Lipids of mouse fetal liver at gestation day 17, 2 h after vehicle instillation of the dam (positive-mode lipidomics) (1 to 280 of 560)

Pregnant C57BL/6JRj mice received intratracheal water on gestation day 17 as controls for a maternal lung-inflammation model. Two hours later, the liver of one female fetus per litter was taken. Lipids were Folch-extracted and measured by reversed-phase liquid chromatography with trapped ion mobility and time-of-flight mass spectrometry in positive ion mode.

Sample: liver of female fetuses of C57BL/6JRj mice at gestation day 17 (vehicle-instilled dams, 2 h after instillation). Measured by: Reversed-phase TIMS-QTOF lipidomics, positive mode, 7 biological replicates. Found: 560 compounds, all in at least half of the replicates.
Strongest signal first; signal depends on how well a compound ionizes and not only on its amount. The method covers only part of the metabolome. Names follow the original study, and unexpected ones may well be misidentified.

| rank | molecule | found in |
| --- | --- | --- |
| 1 | PC 36:4 | 7/7 |
| 2 | PC 16:0_22:6 | 7/7 |
| 3 | PC 16:0_18:2 | 7/7 |
| 4 | PC 18:0_18:2 | 7/7 |
| 5 | TG 16:0_18:1_18:1 | 7/7 |
| 6 | TG 18:1_18:2_18:2 | 7/7 |
| 7 | SM 18:1;O2/24:0 | 7/7 |
| 8 | PC 16:0_18:1 | 7/7 |
| 9 | SM 42:2;O2 | 7/7 |
| 10 | PC 18:0_18:1 | 7/7 |
| 11 | PC 16:0_16:0 | 7/7 |
| 12 | TG 16:1_18:1_18:2 | 7/7 |
| 13 | PC 18:0_22:6 | 7/7 |
| 14 | SM 18:1;O2/22:0 | 7/7 |
| 15 | TG 16:0_18:1_20:2 | 7/7 |
| 16 | TG 18:0_18:1_18:1 | 7/7 |
| 17 | TG 16:0_18:1_22:6 | 7/7 |
| 18 | TG 16:0_18:2_22:6 | 7/7 |
| 19 | TG 18:1_18:1_18:2 | 7/7 |
| 20 | PC 38:3 | 7/7 |
| 21 | PC O-34:1 | 7/7 |
| 22 | TG 16:0_16:1_18:1 | 7/7 |
| 23 | TG 16:0_16:1_18:2 | 7/7 |
| 24 | LPC 18:0 | 7/7 |
| 25 | SM 18:1;O2/16:0 | 7/7 |
| 26 | PE 18:0_20:4 | 7/7 |
| 27 | PC 14:0_16:0 | 7/7 |
| 28 | PC 34:0 | 7/7 |
| 29 | TG 16:0_18:0_18:1 | 7/7 |
| 30 | PC 16:0_18:3 | 7/7 |
| 31 | PC 38:6 | 7/7 |
| 32 | PC 36:3 | 7/7 |
| 33 | PC 34:3 | 7/7 |
| 34 | TG 18:1_18:2_22:6 | 7/7 |
| 35 | PC 20:4_20:4 | 7/7 |
| 36 | HexCer 18:1;O2/24:0 | 7/7 |
| 37 | SM 42:3;O2 | 7/7 |
| 38 | PC 16:1_20:4 | 7/7 |
| 39 | PC 16:0_16:1 | 7/7 |
| 40 | TG 18:0_18:2_22:6 | 7/7 |
| 41 | TG 16:0_18:2_20:4 | 7/7 |
| 42 | PC 40:7 | 7/7 |
| 43 | TG 16:0_18:2_18:3 | 7/7 |
| 44 | TG 16:0_16:1_22:6 | 7/7 |
| 45 | TG 16:0_16:0_18:1 | 7/7 |
| 46 | TG 16:1_18:2_18:2 | 7/7 |
| 47 | PC 32:2 | 7/7 |
| 48 | PC 16:1_22:6 | 7/7 |
| 49 | PC 38:5 | 7/7 |
| 50 | PE 38:6 | 7/7 |
| 51 | PC O-36:4 | 7/7 |
| 52 | PC O-32:0 | 7/7 |
| 53 | TG 14:0_16:1_18:1 | 7/7 |
| 54 | TG 16:1_18:2_20:3 | 7/7 |
| 55 | TG 18:2_18:2_22:6 | 7/7 |
| 56 | PE 36:1 | 7/7 |
| 57 | PE 18:1/18:1 | 7/7 |
| 58 | TG 16:1_16:1_18:2 | 7/7 |
| 59 | TG 18:0_18:0_18:1 | 7/7 |
| 60 | PC O-34:0 | 7/7 |
| 61 | PE O-16:1_20:4 | 7/7 |
| 62 | HexCer 18:1;O2/22:0 | 7/7 |
| 63 | PE O-18:1_20:4 | 7/7 |
| 64 | PI 36:4 | 7/7 |
| 65 | TG 16:1_18:2_22:6 | 7/7 |
| 66 | Cer 18:1;O2/22:0 | 7/7 |
| 67 | TG 18:1_22:6_22:6 | 7/7 |
| 68 | PC 30:1 | 7/7 |
| 69 | PC O-38:5 | 7/7 |
| 70 | LPC 18:1 | 7/7 |
| 71 | PC 38:4 | 7/7 |
| 72 | PS 36:3 | 7/7 |
| 73 | TG 16:0_22:6_22:6 | 7/7 |
| 74 | SM 18:2;O2/16:0 | 7/7 |
| 75 | PC 34:4 | 7/7 |
| 76 | TG 14:0_16:0_18:1 | 7/7 |
| 77 | SM 40:2;O2 | 7/7 |
| 78 | HexCer 18:1;O2/24:1 | 7/7 |
| 79 | PE O-18:1_22:4 | 7/7 |
| 80 | PE 34:2 | 7/7 |
| 81 | PE 36:3 | 7/7 |
| 82 | PC 40:4 | 7/7 |
| 83 | TG 18:1_18:3_18:3 | 7/7 |
| 84 | PI 38:4 | 7/7 |
| 85 | PC 18:2_18:3 | 7/7 |
| 86 | SM 20:1;O2/21:0 | 7/7 |
| 87 | TG 16:0_16:0_18:0 | 7/7 |
| 88 | PE 40:6 | 7/7 |
| 89 | TG 16:0_17:1_18:1 | 7/7 |
| 90 | TG 16:0_18:0_18:0 | 7/7 |
| 91 | TG 14:0_18:2_22:6 | 7/7 |
| 92 | DG 18:0_20:4 | 7/7 |
| 93 | TG 16:0_18:1_22:5 | 7/7 |
| 94 | Cer 18:2;O2/24:0 | 6/7 |
| 95 | TG 16:0_16:1_22:5 | 7/7 |
| 96 | TG 14:1_16:1_18:1 | 7/7 |
| 97 | PC 40:5 | 7/7 |
| 98 | TG 17:0_18:1_18:1 | 7/7 |
| 99 | PC O-36:1 | 7/7 |
| 100 | LPC 16:0 | 7/7 |
| 101 | TG 17:1_18:1_18:1 | 7/7 |
| 102 | PC O-34:2 | 7/7 |
| 103 | SM 38:1;O2 | 7/7 |
| 104 | PC O-36:2 | 7/7 |
| 105 | PE O-16:1_22:4 | 7/7 |
| 106 | PE 40:7 | 7/7 |
| 107 | PE 18:0_20:3 | 7/7 |
| 108 | PC 18:1_24:0 | 7/7 |
| 109 | PC 38:7 | 7/7 |
| 110 | TG 16:0_20:4_22:6 | 7/7 |
| 111 | PE 38:7 | 7/7 |
| 112 | PC 14:0_19:1 | 7/7 |
| 113 | PC O-38:4 | 7/7 |
| 114 | PE 38:5 | 7/7 |
| 115 | TG 18:2_18:3_22:6 | 7/7 |
| 116 | PC O-32:1 | 7/7 |
| 117 | PE 16:0_18:1 | 7/7 |
| 118 | PC 14:0_21:1 | 7/7 |
| 119 | PE O-18:1_18:1 | 7/7 |
| 120 | PE O-16:1_18:1 | 7/7 |
| 121 | BMP 22:6_22:6 | 7/7 |
| 122 | TG 18:1_18:1_20:1 | 7/7 |
| 123 | TG 16:1_17:1_18:1 | 7/7 |
| 124 | PE O-16:1_22:6 | 7/7 |
| 125 | TG 18:0_18:1_20:1 | 7/7 |
| 126 | PC 28:0 | 7/7 |
| 127 | LPC 18:2 | 7/7 |
| 128 | LPC 20:4 | 5/7 |
| 129 | PC 36:0 | 7/7 |
| 130 | PS 38:4 | 7/7 |
| 131 | TG 18:2_20:4_22:6 | 7/7 |
| 132 | SM 34:0;O2 | 7/7 |
| 133 | PC 32:3 | 7/7 |
| 134 | PC 36:6 | 7/7 |
| 135 | LPE 18:0 | 7/7 |
| 136 | PE O-18:2_20:4 | 7/7 |
| 137 | PC 14:0_17:0 | 7/7 |
| 138 | PE 40:4 | 7/7 |
| 139 | SM 40:0;O2 | 7/7 |
| 140 | SM 18:1;O2/26:1 | 7/7 |
| 141 | SM 32:1;O2 | 7/7 |
| 142 | PE O-18:1_22:6 | 7/7 |
| 143 | DG 18:1_18:2 | 7/7 |
| 144 | PC 38:1 | 7/7 |
| 145 | TG 18:1_18:1_18:1 | 7/7 |
| 146 | PC 34:2 | 7/7 |
| 147 | PC 22:6_22:6 | 7/7 |
| 148 | TG 16:0_17:0_18:1 | 7/7 |
| 149 | PC 40:1 | 7/7 |
| 150 | TG 18:0_18:1_22:4 | 7/7 |
| 151 | TG 14:0_16:0_16:1 | 7/7 |
| 152 | CAR 16:0 | 7/7 |
| 153 | DG 16:0_18:2 | 7/7 |
| 154 | SM 44:1;O2 | 7/7 |
| 155 | TG 16:1_22:6_22:6 | 7/7 |
| 156 | TG 16:0_18:3_18:3 | 7/7 |
| 157 | CoQ9 | 7/7 |
| 158 | PE 18:1_22:5 | 7/7 |
| 159 | PC 42:2 | 7/7 |
| 160 | SM 34:1;O3 | 7/7 |
| 161 | PC 14:0_19:0 | 7/7 |
| 162 | TG 17:1_18:1_18:2 | 7/7 |
| 163 | PC 13:0_22:4 | 7/7 |
| 164 | CAR 18:0 | 7/7 |
| 165 | TG 14:0_16:0_18:0 | 7/7 |
| 166 | DG 18:1_18:1 | 7/7 |
| 167 | TG 18:1_18:2_24:5 | 7/7 |
| 168 | PE 36:5 | 7/7 |
| 169 | SM 36:1;O2 | 7/7 |
| 170 | PC 42:4 | 7/7 |
| 171 | SM 20:1;O2/21:1 | 7/7 |
| 172 | PC 14:0_21:2 | 6/7 |
| 173 | PE 40:8 | 7/7 |
| 174 | TG 18:2_18:3_18:3 | 7/7 |
| 175 | TG 14:0_16:1_22:6 | 7/7 |
| 176 | PC 40:2 | 7/7 |
| 177 | PE 34:0 | 7/7 |
| 178 | TG 18:1_18:1_24:5 | 7/7 |
| 179 | LPE 16:0 | 7/7 |
| 180 | TG O-16:0_16:0_18:1 | 7/7 |
| 181 | Cer 18:0;O2/24:0 | 7/7 |
| 182 | HexCer 18:1;O2/24:2 | 7/7 |
| 183 | PE O-18:2_22:4 | 7/7 |
| 184 | PE O-18:1_22:5 | 7/7 |
| 185 | SM 18:1;O2/26:3 | 7/7 |
| 186 | PC 12:0_19:1 | 7/7 |
| 187 | TG 15:0_16:0_18:1 | 7/7 |
| 188 | PC 40:6 | 7/7 |
| 189 | PG 18:1_22:6 | 7/7 |
| 190 | PC O-30:0 | 7/7 |
| 191 | PE 34:3 | 7/7 |
| 192 | TG O-18:0_16:0_18:1 | 7/7 |
| 193 | PE O-18:2_22:6 | 7/7 |
| 194 | TG 14:0_16:1_16:1 | 7/7 |
| 195 | PC 44:4 | 7/7 |
| 196 | SM 18:1;O2/24:1 | 7/7 |
| 197 | PC 40:3 | 7/7 |
| 198 | PC O-36:3 | 7/7 |
| 199 | PS 36:1 | 7/7 |
| 200 | PC 38:0 | 7/7 |
| 201 | TG O-18:1_16:0_18:1 | 7/7 |
| 202 | DG 16:0_22:6 | 7/7 |
| 203 | LPC 16:1 | 7/7 |
| 204 | Cer 18:1;O2/18:0 | 7/7 |
| 205 | HexCer 18:1;O2/16:0 | 7/7 |
| 206 | TG 18:1_22:5_22:6 | 7/7 |
| 207 | HexCer 18:1;O2/20:0 | 7/7 |
| 208 | PS 38:2 | 7/7 |
| 209 | PC 34:1 | 7/7 |
| 210 | PE 42:1 | 7/7 |
| 211 | PE O-18:1_24:5 | 7/7 |
| 212 | Cer 18:0;O2/24:1 | 7/7 |
| 213 | TG 15:0_18:2_18:2 | 7/7 |
| 214 | DG 18:0_18:1 | 7/7 |
| 215 | Cer 18:2;O2/22:0 | 7/7 |
| 216 | PC 36:2 | 7/7 |
| 217 | HexCer 20:1;O2/24:0 | 7/7 |
| 218 | PE 24:0_20:4 | 7/7 |
| 219 | TG 16:0_18:2_18:2 | 7/7 |
| 220 | DG 18:0_22:6 | 7/7 |
| 221 | TG 16:0_22:5_22:6 | 7/7 |
| 222 | PC 19:0_18:5 | 7/7 |
| 223 | PC 17:0_16:2 | 7/7 |
| 224 | PE O-18:1_16:0 | 7/7 |
| 225 | PS 18:1_18:1 | 7/7 |
| 226 | LPC 24:0 | 7/7 |
| 227 | PE 36:0 | 7/7 |
| 228 | TG 16:0_18:1_24:2 | 7/7 |
| 229 | PC O-40:5 | 7/7 |
| 230 | PC 42:8 | 7/7 |
| 231 | TG 16:1_18:2_18:4 | 7/7 |
| 232 | PG 34:1 | 6/7 |
| 233 | PC 11:0_24:3 | 7/7 |
| 234 | DG 18:1_20:4 | 7/7 |
| 235 | Cer 20:1;O2/24:0 | 7/7 |
| 236 | PC 42:5 | 7/7 |
| 237 | PE O-18:2_18:1 | 7/7 |
| 238 | PE O-16:1_22:5 | 7/7 |
| 239 | SM 38:0;O2 | 7/7 |
| 240 | DG 16:0_20:4 | 7/7 |
| 241 | TG 16:0_18:0_20:0 | 7/7 |
| 242 | Cer 18:1;O2/20:0 | 7/7 |
| 243 | PS 36:0 | 7/7 |
| 244 | PC O-38:6 | 7/7 |
| 245 | TG 18:1_18:1_24:4 | 7/7 |
| 246 | PI 38:6 | 7/7 |
| 247 | PE 42:4 | 7/7 |
| 248 | TG 17:1_18:2_18:2 | 7/7 |
| 249 | PI 40:6 | 7/7 |
| 250 | SM 20:1;O2/13:0 | 7/7 |
| 251 | PE 38:0 | 7/7 |
| 252 | PI 38:5 | 7/7 |
| 253 | PC O-36:0 | 7/7 |
| 254 | SM 36:0;O2 | 7/7 |
| 255 | PC 42:0 | 7/7 |
| 256 | Cer 18:1;O2/23:0 | 7/7 |
| 257 | PE 38:4 | 6/7 |
| 258 | PG 18:2_22:6 | 7/7 |
| 259 | PI 36:5 | 7/7 |
| 260 | LPC 22:0 | 7/7 |
| 261 | DG 18:0_20:3 | 7/7 |
| 262 | LPE 18:1 | 7/7 |
| 263 | SM 21:1;O2/18:0 | 7/7 |
| 264 | SM 44:3;O2 | 7/7 |
| 265 | TG 17:0_18:1_22:6 | 7/7 |
| 266 | PC 36:1 | 7/7 |
| 267 | TG 18:0_18:2_24:0 | 7/7 |
| 268 | TG 18:1_18:2_26:5 | 7/7 |
| 269 | TG 14:1_16:1_18:2 | 6/7 |
| 270 | PC O-40:7 | 7/7 |
| 271 | HexCer 18:1;O2/23:0 | 7/7 |
| 272 | TG 18:1_18:1_19:1 | 7/7 |
| 273 | PG 18:1_18:2 | 7/7 |
| 274 | PI 36:3 | 7/7 |
| 275 | HexCer 18:0;O3/24:0 | 7/7 |
| 276 | PC 34:5 | 7/7 |
| 277 | PC 44:2 | 7/7 |
| 278 | PE 16:0_24:5 | 7/7 |
| 279 | SM 19:1;O2/24:1 | 7/7 |
| 280 | PC 42:6 | 7/7 |

Phosphatidylcholines such as PC 36:4, PC 16:0_22:6 and PC 16:0_18:2 lead the list, alongside triglycerides and sphingomyelins, as expected for a membrane-rich, lipid-storing liver. Many triglycerides carry 22:6 chains, consistent with maternal supply of docosahexaenoic acid to the fetus late in gestation. Double-bond positions are not resolved, so a chain such as 22:6 may not be DHA in every case.